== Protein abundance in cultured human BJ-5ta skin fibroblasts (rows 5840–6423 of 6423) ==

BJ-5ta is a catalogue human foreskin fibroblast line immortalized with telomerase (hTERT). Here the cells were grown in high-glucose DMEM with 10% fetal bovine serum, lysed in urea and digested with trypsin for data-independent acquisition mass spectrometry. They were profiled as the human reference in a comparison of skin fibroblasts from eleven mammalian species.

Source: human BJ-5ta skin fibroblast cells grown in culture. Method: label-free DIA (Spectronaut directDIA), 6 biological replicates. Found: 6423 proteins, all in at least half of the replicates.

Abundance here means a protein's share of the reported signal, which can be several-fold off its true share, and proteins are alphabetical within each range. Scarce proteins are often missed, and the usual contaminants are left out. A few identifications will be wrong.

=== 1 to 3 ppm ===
symbol	protein_name
ACSF2	Medium-chain acyl-CoA ligase ACSF2, mitochondrial
ADAMTSL4	ADAMTS-like protein 4
ADCY3	Adenylate cyclase type 3
AFTPH	Aftiphilin
AJUBA	LIM domain-containing protein ajuba
ALDH5A1	Succinate-semialdehyde dehydrogenase, mitochondrial
AMD1	S-adenosylmethionine decarboxylase proenzyme
ANKRD27	Ankyrin repeat domain-containing protein 27
ANKRD39	Ankyrin repeat domain-containing protein 39
ANKS1A	Ankyrin repeat and SAM domain-containing protein 1A
ANKS3	Ankyrin repeat and SAM domain-containing protein 3
AP4E1	AP-4 complex subunit epsilon-1
APTX	Aprataxin
ARHGEF18	Rho guanine nucleotide exchange factor 18
ARID3A	AT-rich interactive domain-containing protein 3A
ATL1	Atlastin-1
ATP13A3	Polyamine-transporting ATPase 13A3
B3GNT9	UDP-GlcNAc:betaGal beta-1,3-N-acetylglucosaminyltransferase 9
BAP1	Ubiquitin carboxyl-terminal hydrolase BAP1
BNIP3L	BCL2/adenovirus E1B 19 kDa protein-interacting protein 3-like
BPTF	Nucleosome-remodeling factor subunit BPTF
BRMS1	Breast cancer metastasis-suppressor 1
BRPF1	Peregrin
C11orf54	Ester hydrolase C11orf54
C6orf89	Bombesin receptor-activated protein C6orf89
CACUL1	CDK2-associated and cullin domain-containing protein 1
CAMKK2	Calcium/calmodulin-dependent protein kinase kinase 2
CAMLG	Guided entry of tail-anchored proteins factor CAMLG
CCDC90B	Coiled-coil domain-containing protein 90B, mitochondrial
CCNT1	Cyclin-T1
CDC25C	M-phase inducer phosphatase 3
CDC45	Cell division control protein 45 homolog
CDK19	Cyclin-dependent kinase 19
CDYL	Chromodomain Y-like protein
CENPE	Centromere-associated protein E
CEP350	Centrosome-associated protein 350
CEP76	Centrosomal protein of 76 kDa
CETN3	Centrin-3
CFAP410	Cilia- and flagella-associated protein 410
CHEK2	Serine/threonine-protein kinase Chk2
CKAP2L	Cytoskeleton-associated protein 2-like
CLASRP	CLK4-associating serine/arginine rich protein
CLCN3	H(+)/Cl(-) exchange transporter 3
CLIP4	CAP-Gly domain-containing linker protein 4
CLSPN	Claspin
CNEP1R1	Nuclear envelope phosphatase-regulatory subunit 1
CNST	Consortin
COL8A1	Collagen alpha-1(VIII) chain
COX15	Heme A synthase COX15
COX17	Cytochrome c oxidase copper chaperone
COX19	Cytochrome c oxidase assembly protein COX19
CPZ	Carboxypeptidase Z
CRIPT	Cysteine-rich PDZ-binding protein
CRTC3	CREB-regulated transcription coactivator 3
CTH	Cystathionine gamma-lyase
CYBC1	Cytochrome b-245 chaperone 1
CYFIP2	Cytoplasmic FMR1-interacting protein 2
DDHD1	Phospholipase DDHD1
DGCR8	Microprocessor complex subunit DGCR8
DGKQ	Diacylglycerol kinase theta
DHRS11	Dehydrogenase/reductase SDR family member 11
DHX32	Putative pre-mRNA-splicing factor ATP-dependent RNA helicase DHX32
DNAJC15	DnaJ homolog subfamily C member 15
DPH6	Diphthine--ammonia ligase
DSE	Dermatan-sulfate epimerase
DYNC2I2	Cytoplasmic dynein 2 intermediate chain 2
EGR1	Early growth response protein 1
ENSP00000159111.3	
ENSP00000382241.2	
ENSP00000421130.1	
ENSP00000436649.1	
ENSP00000447479.1	
ENSP00000449649.1	
ENSP00000479835.1	
EPB41L5	Band 4.1-like protein 5
EPHA4	Ephrin type-A receptor 4
ERBB2	Receptor tyrosine-protein kinase erbB-2
ERMP1	Endoplasmic reticulum metallopeptidase 1
ESS2	Splicing factor ESS-2 homolog
FAM32A	Protein FAM32A
FAM3A	Protein FAM3A
FBXL20	F-box/LRR-repeat protein 20
FER	Tyrosine-protein kinase Fer
FGD1	FYVE, RhoGEF and PH domain-containing protein 1
FLRT2	Leucine-rich repeat transmembrane protein FLRT2
FOXC1	Forkhead box protein C1
FOXC2	Forkhead box protein C2
FRA10AC1	Protein FRA10AC1
FZR1	Fizzy-related protein homolog
GAN	Gigaxonin
GAS2L3	GAS2-like protein 3
GATAD1	GATA zinc finger domain-containing protein 1
GDE1	Glycerophosphodiester phosphodiesterase 1
GMNN	Geminin
GMPR	GMP reductase 1
GNB5	Guanine nucleotide-binding protein subunit beta-5
GPAT3	Glycerol-3-phosphate acyltransferase 3
GPAT4	Glycerol-3-phosphate acyltransferase 4
GPATCH1	G patch domain-containing protein 1
GRAMD1A	Protein Aster-A
HACD2	Very-long-chain (3R)-3-hydroxyacyl-CoA dehydratase 2
HDHD3	Haloacid dehalogenase-like hydrolase domain-containing protein 3
HDHD5	Haloacid dehalogenase-like hydrolase domain-containing 5
HERPUD1	Homocysteine-responsive endoplasmic reticulum-resident ubiquitin-like domain member 1 protein
HMGN5	High mobility group nucleosome-binding domain-containing protein 5
HMGXB4	HMG domain-containing protein 4
HOXA13	Homeobox protein Hox-A13
HSD17B2	17-beta-hydroxysteroid dehydrogenase type 2
HUS1	Checkpoint protein HUS1
IFT172	Intraflagellar transport protein 172 homolog
INPP4A	Inositol polyphosphate-4-phosphatase type I A
INPP5F	Phosphatidylinositide phosphatase SAC2
ITGB1BP1	Integrin beta-1-binding protein 1
ITPKA	Inositol-trisphosphate 3-kinase A
ITPKC	Inositol-trisphosphate 3-kinase C
ITPRIP	Inositol 1,4,5-trisphosphate receptor-interacting protein
JMJD1C	Probable JmjC domain-containing histone demethylation protein 2C
KCTD3	BTB/POZ domain-containing protein KCTD3
KDM2B	Lysine-specific demethylase 2B
KDM4A	Lysine-specific demethylase 4A
KIAA1191	Putative monooxygenase p33MONOX
KPTN	KICSTOR complex protein kaptin
KRIT1	Krev interaction trapped protein 1
LATS1	Serine/threonine-protein kinase LATS1
LIN9	Protein lin-9 homolog
LOXL4	Lysyl oxidase homolog 4
LPIN2	Phosphatidate phosphatase LPIN2
LRIF1	Ligand-dependent nuclear receptor-interacting factor 1
LRRC8E	Volume-regulated anion channel subunit LRRC8E
MAGI1	Membrane-associated guanylate kinase, WW and PDZ domain-containing protein 1
MALSU1	Mitochondrial assembly of ribosomal large subunit protein 1
MAP4K2	Mitogen-activated protein kinase kinase kinase kinase 2
MAU2	MAU2 chromatid cohesion factor homolog
MAZ	Myc-associated zinc finger protein
MEAF6	Chromatin modification-related protein MEAF6
MED11	Mediator of RNA polymerase II transcription subunit 11
MEF2A	Myocyte-specific enhancer factor 2A
MIS18A	Protein Mis18-alpha
MITD1	MIT domain-containing protein 1
MND1	Meiotic nuclear division protein 1 homolog
MOB3A	MOB kinase activator 3A
MPLKIP	M-phase-specific PLK1-interacting protein
MPV17	Mitochondrial inner membrane protein Mpv17
MPV17L2	Mpv17-like protein 2
MRPL33	Large ribosomal subunit protein bL33m
MRPL42	Large ribosomal subunit protein mL42
MSMO1	Methylsterol monooxygenase 1
MTMR12	Myotubularin-related protein 12
N4BP1	NEDD4-binding protein 1
NACC2	Nucleus accumbens-associated protein 2
NBL1	Neuroblastoma suppressor of tumorigenicity 1
NCOA4	Nuclear receptor coactivator 4
NDST1	Bifunctional heparan sulfate N-deacetylase/N-sulfotransferase 1
NEMP1	Nuclear envelope integral membrane protein 1
NFRKB	Nuclear factor related to kappa-B-binding protein
NKAPD1	Uncharacterized protein NKAPD1
NLRX1	NLR family member X1
NPHP3	Nephrocystin-3
NPRL3	GATOR1 complex protein NPRL3
NRG1	Pro-neuregulin-1, membrane-bound isoform
NTAQ1	Protein N-terminal glutamine amidohydrolase
NUBPL	Iron-sulfur cluster transfer protein NUBPL
NUDT16L1	Tudor-interacting repair regulator protein
OGFRL1	Opioid growth factor receptor-like protein 1
PABIR1	PPP2R1A-PPP2R2A-interacting phosphatase regulator 1
PACS2	Phosphofurin acidic cluster sorting protein 2
PAMR1	Inactive serine protease PAMR1
PAXIP1	PAX-interacting protein 1
PCYOX1L	Prenylcysteine oxidase 1-like
PDCD2	Programmed cell death protein 2
PDRG1	p53 and DNA damage-regulated protein 1
PDZRN3	E3 ubiquitin-protein ligase PDZRN3
PGGT1B	Geranylgeranyl transferase type-1 subunit beta
PHF1	PHD finger protein 1
PHF8	Histone lysine demethylase PHF8
PHYHD1	Phytanoyl-CoA dioxygenase domain-containing protein 1
PI4K2B	Phosphatidylinositol 4-kinase type 2-beta
PIAS1	E3 SUMO-protein ligase PIAS1
PIBF1	Progesterone-induced-blocking factor 1
PINX1	PIN2/TERF1-interacting telomerase inhibitor 1
PLAT	Tissue-type plasminogen activator
PLCD3	1-phosphatidylinositol 4,5-bisphosphate phosphodiesterase delta-3
PLD2	Phospholipase D2
PLEKHA3	Pleckstrin homology domain-containing family A member 3
PLEKHN1	Pleckstrin homology domain-containing family N member 1
PMS1	PMS1 protein homolog 1
POC1A	POC1 centriolar protein homolog A
POLE	DNA polymerase epsilon catalytic subunit A
POLR3E	DNA-directed RNA polymerase III subunit RPC5
POU2F1	POU domain, class 2, transcription factor 1
PPP1R13L	RelA-associated inhibitor
PPP1R3D	Protein phosphatase 1 regulatory subunit 3D
PRMT9	Protein arginine N-methyltransferase 9
PRR12	Proline-rich protein 12
PRR14	Proline-rich protein 14
PTPRS	Receptor-type tyrosine-protein phosphatase S
PTRH1	Peptidyl-tRNA hydrolase
PYGO2	Pygopus homolog 2
R3HCC1L	Coiled-coil domain-containing protein R3HCC1L
RAB24	Ras-related protein Rab-24
RAD17	Cell cycle checkpoint protein RAD17
RALGAPB	Ral GTPase-activating protein subunit beta
RC3H2	Roquin-2
REPIN1	DNA-binding protein REPIN1
RGPD5	RANBP2-like and GRIP domain-containing protein 5/6
RIC1	Guanine nucleotide exchange factor subunit RIC1
RLF	Zinc finger protein Rlf
RMDN2	Regulator of microtubule dynamics protein 2
RMI1	RecQ-mediated genome instability protein 1
RMND5A	E3 ubiquitin-protein transferase RMND5A
RMND5B	E3 ubiquitin-protein transferase RMND5B
RNASEL	2-5A-dependent ribonuclease
RNF115	E3 ubiquitin-protein ligase RNF115
ROBO1	Roundabout homolog 1
RPP14	Ribonuclease P protein subunit p14
RPS6KA1	Ribosomal protein S6 kinase alpha-1
RRN3	RNA polymerase I-specific transcription initiation factor RRN3
RSPRY1	RING finger and SPRY domain-containing protein 1
RTN2	Reticulon-2
RTN4IP1	NAD(P)H oxidoreductase RTN4IP1, mitochondrial
SAPCD2	Suppressor APC domain-containing protein 2
SARM1	NAD(+) hydrolase SARM1
SATB2	DNA-binding protein SATB2
SCLY	Selenocysteine lyase
SCML2	Sex comb on midleg-like protein 2
SDHAF2	Succinate dehydrogenase assembly factor 2, mitochondrial
SDHC	Succinate dehydrogenase cytochrome b560 subunit, mitochondrial
SEC11C	Signal peptidase complex catalytic subunit SEC11C
SELENOT	Thioredoxin reductase-like selenoprotein T
SEMA3A	Semaphorin-3A
SERINC1	Serine incorporator 1
SERPINB7	Serpin B7
SFT2D3	Vesicle transport protein SFT2C
SGPP1	Sphingosine-1-phosphate phosphatase 1
SH3BGRL2	SH3 domain-binding glutamic acid-rich-like protein 2
SHB	SH2 domain-containing adapter protein B
SIDT2	SID1 transmembrane family member 2
SIRT3	NAD-dependent protein deacetylase sirtuin-3, mitochondrial
SLC30A5	Proton-coupled zinc antiporter SLC30A5
SLC33A1	Acetyl-coenzyme A transporter 1
SLC38A1	Sodium-coupled neutral amino acid symporter 1
SLC38A7	Sodium-coupled neutral amino acid transporter 7
SLC39A6	Zinc transporter ZIP6
SLC4A4	Electrogenic sodium bicarbonate cotransporter 1
SLC8A1	Sodium/calcium exchanger 1
SLC9A6	Sodium/hydrogen exchanger 6
SLC9A7	Sodium/hydrogen exchanger 7
SNX24	Sorting nexin-24
SOD3	Extracellular superoxide dismutase [Cu-Zn]
SP140L	Nuclear body protein SP140-like protein
SPAG1	Sperm-associated antigen 1
SPOP	Speckle-type POZ protein
SPPL2B	Signal peptide peptidase-like 2B
SQLE	Squalene monooxygenase
SRCAP	Helicase SRCAP
SREK1IP1	Protein SREK1IP1
SRF	Serum response factor
STK11IP	Serine/threonine-protein kinase 11-interacting protein
SUV39H1	Histone-lysine N-methyltransferase SUV39H1
SVIP	Small VCP/p97-interacting protein
SYNE2	Nesprin-2
TAF1	Transcription initiation factor TFIID subunit 1
TAF12	Transcription initiation factor TFIID subunit 12
TBC1D1	TBC1 domain family member 1
TBC1D20	TBC1 domain family member 20
TBP/TBPL2	TATA-box-binding protein
TBX2	T-box transcription factor TBX2
TCF3	Transcription factor E2-alpha
TCTN3	Tectonic-3
TDRD3	Tudor domain-containing protein 3
TEP1	Telomerase protein component 1
TIMM21	Mitochondrial import inner membrane translocase subunit Tim21
TIPIN	TIMELESS-interacting protein
TMBIM6	Bax inhibitor 1
TMEM131	Transmembrane protein 131
TMPPE	Transmembrane protein with metallophosphoesterase domain
TOPBP1	DNA topoisomerase 2-binding protein 1
TPP2	Tripeptidyl-peptidase 2
TRMT13	tRNA:m(4)X modification enzyme TRM13 homolog
TRMT61B	tRNA (adenine(58)-N(1))-methyltransferase, mitochondrial
TRNP1	TMF-regulated nuclear protein 1
TSEN54	tRNA-splicing endonuclease subunit Sen54
TSPYL4	Testis-specific Y-encoded-like protein 4
TTC17	Tetratricopeptide repeat protein 17
TTC21B	Tetratricopeptide repeat protein 21B
TUBGCP5	Gamma-tubulin complex component 5
TWIST2	Twist-related protein 2
TXNL4B	Thioredoxin-like protein 4B
TYW3	tRNA wybutosine-synthesizing protein 3 homolog
UBE3B	Ubiquitin-protein ligase E3B
UGCG	Ceramide glucosyltransferase
USP22	Ubiquitin carboxyl-terminal hydrolase 22
USP32	Ubiquitin carboxyl-terminal hydrolase 32
USP33	Ubiquitin carboxyl-terminal hydrolase 33
USP53	Ubiquitin carboxyl-terminal hydrolase 53
UVRAG	UV radiation resistance-associated gene protein
VAMP4	Vesicle-associated membrane protein 4
VEZF1	Vascular endothelial zinc finger 1
VPS13A	Intermembrane lipid transfer protein VPS13A
WDR20	WD repeat-containing protein 20
WDR59	GATOR2 complex protein WDR59
WSB2	WD repeat and SOCS box-containing protein 2
WWP2	NEDD4-like E3 ubiquitin-protein ligase WWP2
WWTR1	WW domain-containing transcription regulator protein 1
XYLT2	Xylosyltransferase 2
YAF2	YY1-associated factor 2
YEATS4	YEATS domain-containing protein 4
ZER1	Protein zer-1 homolog
ZFAND3	AN1-type zinc finger protein 3
ZFY/ZFX	Zinc finger Y-chromosomal protein
ZMYM1	Zinc finger MYM-type protein 1
ZNF280C	Zinc finger protein 280C
ZNF451	E3 SUMO-protein ligase ZNF451
ZNF574	Zinc finger protein 574
ZNF644	Zinc finger protein 644
ZNF800	Zinc finger protein 800
ZNF830	Zinc finger protein 830

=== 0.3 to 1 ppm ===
gene	description
ABCB10	ATP-binding cassette sub-family B member 10, mitochondrial
ABL2	Tyrosine-protein kinase ABL2
ABRAXAS1	BRCA1-A complex subunit Abraxas 1
ACAD10	Acyl-CoA dehydrogenase family member 10
ADCY9	Adenylate cyclase type 9
AFG1L	AFG1-like ATPase
AGTPBP1	Cytosolic carboxypeptidase 1
AKTIP	AKT-interacting protein
ALG10/ALG10B	Dol-P-Glc:Glc(2)Man(9)GlcNAc(2)-PP-Dol alpha-1,2-glucosyltransferase
AMOTL1	Angiomotin-like protein 1
ANGPTL2	Angiopoietin-related protein 2
ANKRD13D	Ankyrin repeat domain-containing protein 13D
APC	Adenomatous polyposis coli protein
ATF6B	Cyclic AMP-dependent transcription factor ATF-6 beta
ATG14	Beclin 1-associated autophagy-related key regulator
ATXN1	Ataxin-1
ATXN1L	Ataxin-1-like
BMPR2	Bone morphogenetic protein receptor type-2
BNIP3	BCL2/adenovirus E1B 19 kDa protein-interacting protein 3
BRD3	Bromodomain-containing protein 3
BRD7	Bromodomain-containing protein 7
BRF1	Transcription factor IIIB 90 kDa subunit
BRMS1L	Breast cancer metastasis-suppressor 1-like protein
BTBD1	BTB/POZ domain-containing protein 1
C2orf69	Mitochondrial protein C2orf69
C6orf47	Uncharacterized protein C6orf47
CAVIN2	Caveolae-associated protein 2
CBX4	E3 SUMO-protein ligase CBX4
CBX6	Chromobox protein homolog 6
CCDC61	Centrosomal protein CCDC61
CCNL1	Cyclin-L1
CDK16	Cyclin-dependent kinase 16
CDKN1B	Cyclin-dependent kinase inhibitor 1B
CDR2	Cerebellar degeneration-related protein 2
CENPC	Centromere protein C
CENPV	Centromere protein V
CHRM2	Muscarinic acetylcholine receptor M2
CLK3	Dual specificity protein kinase CLK3
CLOCK	Circadian locomoter output cycles protein kaput
CNNM4	Metal transporter CNNM4
COMMD7	COMM domain-containing protein 7
COQ5	2-methoxy-6-polyprenyl-1,4-benzoquinol methylase, mitochondrial
CREB3L2	Cyclic AMP-responsive element-binding protein 3-like protein 2
CRELD1	Protein disulfide isomerase CRELD1
CSF1	Macrophage colony-stimulating factor 1
CTNNAL1	Alpha-catulin
CYB561D2	Transmembrane reductase CYB561D2
CYB5R4	Cytochrome b5 reductase 4
DCAF5	DDB1- and CUL4-associated factor 5
DHDDS	Dehydrodolichyl diphosphate synthase complex subunit DHDDS
DHX34	Probable ATP-dependent RNA helicase DHX34
DIPK1A	Divergent protein kinase domain 1A
DNAJC16	DnaJ homolog subfamily C member 16
DNAJC19	Mitochondrial import inner membrane translocase subunit TIM14
DOCK11	Dedicator of cytokinesis protein 11
DTD2	D-aminoacyl-tRNA deacylase 2
EDRF1	Erythroid differentiation-related factor 1
EEF1AKMT2	EEF1A lysine methyltransferase 2
EIF1B	Eukaryotic translation initiation factor 1b
ENSP00000301624.4	
ENSP00000348489.5	
ENSP00000353204.3	
ENSP00000397278.1	
ENSP00000490062.1	
ENSP00000490393.1	
ESCO2	N-acetyltransferase ESCO2
F2R	Proteinase-activated receptor 1
FAAP100	Fanconi anemia core complex-associated protein 100
FAM89B	Leucine repeat adapter protein 25
FBXO21	F-box only protein 21
FBXO33	F-box only protein 33
FBXO45	F-box/SPRY domain-containing protein 1
FBXW5	F-box/WD repeat-containing protein 5
FEM1B	Protein fem-1 homolog B
FERRY3	Ferry endosomal RAB5 effector complex subunit 3
FGGY	FGGY carbohydrate kinase domain-containing protein
FOXJ3	Forkhead box protein J3
FOXO3	Forkhead box protein O3
FOXRED1	FAD-dependent oxidoreductase domain-containing protein 1
GABPB1	GA-binding protein subunit beta-1
GANC	Neutral alpha-glucosidase C
GJC1	Gap junction gamma-1 protein
GLRX2	Glutaredoxin-2, mitochondrial
GMIP	GEM-interacting protein
GNAZ	Guanine nucleotide-binding protein G(z) subunit alpha
GON4L/YY1AP1	GON-4-like protein
GPCPD1	Glycerophosphocholine phosphodiesterase GPCPD1
GSTCD	Glutathione S-transferase C-terminal domain-containing protein
GTPBP2	GTP-binding protein 2
GTPBP6	Putative GTP-binding protein 6
HAUS2	HAUS augmin-like complex subunit 2
HECA	Headcase protein homolog
HEG1	Protein HEG homolog 1
HERC3	Probable E3 ubiquitin-protein ligase HERC3
HIRA	Protein HIRA
HIVEP2	Transcription factor HIVEP2
HMG20B	SWI/SNF-related matrix-associated actin-dependent regulator of chromatin subfamily E member 1-related
HSCB	Iron-sulfur cluster co-chaperone protein HscB
IFRD1	Interferon-related developmental regulator 1
IFT140	Intraflagellar transport protein 140 homolog
IFT81	Intraflagellar transport protein 81 homolog
IL17RA	Interleukin-17 receptor A
IP6K1	Inositol hexakisphosphate kinase 1
ITFG1	T-cell immunomodulatory protein
KAT8	Histone acetyltransferase KAT8
KBTBD4	Kelch repeat and BTB domain-containing protein 4
KCTD20	BTB/POZ domain-containing protein KCTD20
KCTD7	BTB/POZ domain-containing protein KCTD7
KHNYN	Protein KHNYN
KIAA0513	Uncharacterized protein KIAA0513
KIAA0930	Uncharacterized protein KIAA0930
KIFC3	Kinesin-like protein KIFC3
KLHL20	Kelch-like protein 20
KLHL26	Kelch-like protein 26
KMT2D	Histone-lysine N-methyltransferase 2D
LAGE3	EKC/KEOPS complex subunit LAGE3
LARP1B	La-related protein 1B
LCMT2	tRNA wybutosine-synthesizing protein 4
LIMK1	LIM domain kinase 1
LIN37	Protein lin-37 homolog
LRRC1	Leucine-rich repeat-containing protein 1
LRRC14	Leucine-rich repeat-containing protein 14
LRRC15	Leucine-rich repeat-containing protein 15
MAML2	Mastermind-like protein 2
MAN2A2	Alpha-mannosidase 2x
MANBAL	Protein MANBAL
MAP4K3	Mitogen-activated protein kinase kinase kinase kinase 3
MARCHF7	E3 ubiquitin-protein ligase MARCHF7
MBIP	MAP3K12-binding inhibitory protein 1
MED7	Mediator of RNA polymerase II transcription subunit 7
MEGF6	Multiple epidermal growth factor-like domains protein 6
MELK	Maternal embryonic leucine zipper kinase
METTL15	12S rRNA N(4)-cytidine methyltransferase METTL15
MLLT6	Protein AF-17
MNT	Max-binding protein MNT
MON1B	Vacuolar fusion protein MON1 homolog B
MT-ND5	NADH-ubiquinone oxidoreductase chain 5
MT1X	Metallothionein-1X
MTERF4	Transcription termination factor 4, mitochondrial
MUL1	Mitochondrial ubiquitin ligase activator of NFKB 1
NAALADL2	Inactive N-acetylated-alpha-linked acidic dipeptidase-like protein 2
NBEAL1	Neurobeachin-like protein 1
NLGN2	Neuroligin-2
NME6	Nucleoside diphosphate kinase 6
NOCT	Nocturnin
NOL8	Nucleolar protein 8
NOTCH1	Neurogenic locus notch homolog protein 1
NSMCE1	Non-structural maintenance of chromosomes element 1 homolog
NTNG1	Netrin-G1
ORMDL2/ORMDL1	ORM1-like protein 2
OXSM	3-oxoacyl-[acyl-carrier-protein] synthase, mitochondrial
PAFAH2	Platelet-activating factor acetylhydrolase 2, cytoplasmic
PCDH18	Protocadherin-18
PCGF6	Polycomb group RING finger protein 6
PDZD8	PDZ domain-containing protein 8
PEAR1	Platelet endothelial aggregation receptor 1
PHACTR2	Phosphatase and actin regulator 2
PHF10	PHD finger protein 10
PIGQ	Phosphatidylinositol N-acetylglucosaminyltransferase subunit Q
PKIA	cAMP-dependent protein kinase inhibitor alpha
PLEKHG2	Pleckstrin homology domain-containing family G member 2
PLXNA3	Plexin-A3
POLB	DNA polymerase beta
POMK	Protein O-mannose kinase
PTPMT1	Phosphatidylglycerophosphatase and protein-tyrosine phosphatase 1
PTPN21	Tyrosine-protein phosphatase non-receptor type 21
R3HDM2	R3H domain-containing protein 2
RAB28	Ras-related protein Rab-28
RAI1	Retinoic acid-induced protein 1
RAP1GAP2	Rap1 GTPase-activating protein 2
RDH13	Retinol dehydrogenase 13
REL	Proto-oncogene c-Rel
RFK	Riboflavin kinase
RLIM	E3 ubiquitin-protein ligase RLIM
RMND1	Required for meiotic nuclear division protein 1 homolog
RNASEH2B	Ribonuclease H2 subunit B
RNF149	E3 ubiquitin-protein ligase RNF149
RPS6KB2	Ribosomal protein S6 kinase beta-2
S100A3	Protein S100-A3
SALL1	Sal-like protein 1
SARAF	Store-operated calcium entry-associated regulatory factor
SBF2	Myotubularin-related protein 13
SCAI	Protein SCAI
SCYL3	Protein-associating with the carboxyl-terminal domain of ezrin
SENP6	Sentrin-specific protease 6
SGK3	Serine/threonine-protein kinase Sgk3
SHPK	Sedoheptulokinase
SHTN1	Shootin-1
SIK2	Serine/threonine-protein kinase SIK2
SIKE1	Suppressor of IKBKE 1
SLC25A17	Peroxisomal membrane protein PMP34
SLC25A32	Solute carrier family 25 member 32
SLC7A6	Y+L amino acid transporter 2
SMYD2	N-lysine methyltransferase SMYD2
SNX14	Sorting nexin-14
SNX16	Sorting nexin-16
SP110	Sp110 nuclear body protein
SP2	Transcription factor Sp2
SPATA33	Spermatogenesis-associated protein 33
SPG7	Mitochondrial inner membrane m-AAA protease component paraplegin
SRGN	Serglycin
STIM2	Stromal interaction molecule 2
STX3	Syntaxin-3
SUPT20H	Transcription factor SPT20 homolog
TAF5L	TAF5-like RNA polymerase II p300/CBP-associated factor-associated factor 65 kDa subunit 5L
TAF6L	TAF6-like RNA polymerase II p300/CBP-associated factor-associated factor 65 kDa subunit 6L
TAF9B	Transcription initiation factor TFIID subunit 9B
TFAP4	Transcription factor AP-4
TFPT	TCF3 fusion partner
TLK1	Serine/threonine-protein kinase tousled-like 1
TMCO3	Transmembrane and coiled-coil domain-containing protein 3
TMEM222	Transmembrane protein 222
TMEM59	Transmembrane protein 59
TNFAIP3	Tumor necrosis factor alpha-induced protein 3
TNK2	Activated CDC42 kinase 1
TRAF3IP1	TRAF3-interacting protein 1
TREX1	Three-prime repair exonuclease 1
TRIM59	Tripartite motif-containing protein 59
TRPC4	Short transient receptor potential channel 4
TRPV4	Transient receptor potential cation channel subfamily V member 4
TSPYL2	Testis-specific Y-encoded-like protein 2
TTF1	Transcription termination factor 1
TUT1	Speckle targeted PIP5K1A-regulated poly(A) polymerase
TYSND1	Peroxisomal leader peptide-processing protease
UBXN8	UBX domain-containing protein 8
UNC93B1	Protein unc-93 homolog B1
USP25	Ubiquitin carboxyl-terminal hydrolase 25
USP40	Ubiquitin carboxyl-terminal hydrolase 40
WDFY3	WD repeat and FYVE domain-containing protein 3
WDR83	WD repeat domain-containing protein 83
WDR89	WD repeat-containing protein 89
WWC2	Protein WWC2
WWC3	Protein WWC3
XXYLT1	Xyloside xylosyltransferase 1
YAE1	Protein YAE1 homolog
YBEY	Endoribonuclease YbeY
ZBTB20	Zinc finger and BTB domain-containing protein 20
ZBTB21	Zinc finger and BTB domain-containing protein 21
ZBTB4	Zinc finger and BTB domain-containing protein 4
ZCCHC9	Zinc finger CCHC domain-containing protein 9
ZDHHC18	Palmitoyltransferase ZDHHC18
ZKSCAN1	Zinc finger protein with KRAB and SCAN domains 1
ZMYM2	Zinc finger MYM-type protein 2
ZMYND11	Zinc finger MYND domain-containing protein 11
ZNF106	Zinc finger protein 106
ZNF532	Zinc finger protein 532
ZNF592	Zinc finger protein 592

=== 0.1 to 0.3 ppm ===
gene_name	name
ACAP3	Arf-GAP with coiled-coil, ANK repeat and PH domain-containing protein 3
ANKH	Mineralization regulator ANKH
ATAD5	ATPase family AAA domain-containing protein 5
ATR	Serine/threonine-protein kinase ATR
CCDC82	Coiled-coil domain-containing protein 82
CLIC3	Chloride intracellular channel protein 3
DENND4A	C-myc promoter-binding protein
DNAAF2	Protein kintoun
FBXO11	F-box only protein 11
GPRASP2	G-protein coupled receptor-associated sorting protein 2
KDM3A	Lysine-specific demethylase 3A
KIF20B	Kinesin-like protein KIF20B
MT-CO3	Cytochrome c oxidase subunit 3
PEX1	Peroxisomal ATPase PEX1
PHLPP2	PH domain leucine-rich repeat-containing protein phosphatase 2
RC3H1	Roquin-1
TMEM65	Transmembrane protein 65
ZBTB1	Zinc finger and BTB domain-containing protein 1
ZNF654	Zinc finger protein 654

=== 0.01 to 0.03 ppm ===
gene	name
UBN1	Ubinuclein-1